**MYL4 – Myosin light chain 4 in Sus scrofa**

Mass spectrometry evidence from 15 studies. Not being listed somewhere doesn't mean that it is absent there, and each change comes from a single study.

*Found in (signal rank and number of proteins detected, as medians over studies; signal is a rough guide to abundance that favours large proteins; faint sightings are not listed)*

left atrium; no. 13 of 5200 (1 study)
right atrium; no. 16 of 5200 (1 study)
longissimus dorsi muscle; no. 28 of 5100 (1 study)
heart; no. 50 of 2000 (2 studies, 18 to 82)
right ventricle; no. 190 of 5000 (1 study)
left ventricle; no. 230 of 5000 (1 study)
heart left ventricle; no. 430 of 2400 (2 studies, 350 to 500)
skeletal muscle; no. 360 of 780 (1 study)
fermented sausage (Sus scrofa with Lactococcus lactis); no. 620 of 1900 (1 study)
heart; no. 610 of 1400 (1 study)
pancreatic ductal organoids; no. 1600 of 8300 (1 study)
skeletal muscle (thigh); no. 1100 of 1700 (1 study)
lung; no. 1900 of 4600 (1 study)
pancreas; no. 2700 of 6900 (1 study)
granulosa cells; no. 2400 of 4300 (1 study)

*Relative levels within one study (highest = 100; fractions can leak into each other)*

right atrium 100, left atrium 89, right ventricle 18, left ventricle 12

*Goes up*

differentiated vs proliferating, DMD [satellite cells isolated from skeletal muscle of 3-day-old pigs and expanded in culture]: 7.6× (n=4)

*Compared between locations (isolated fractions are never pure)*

left atrium vs left ventricle [heart tissue biopsies of pigs]: 7.5× higher (n=3)
right atrium vs right ventricle [heart tissue biopsies of pigs]: 5.6× higher (n=3)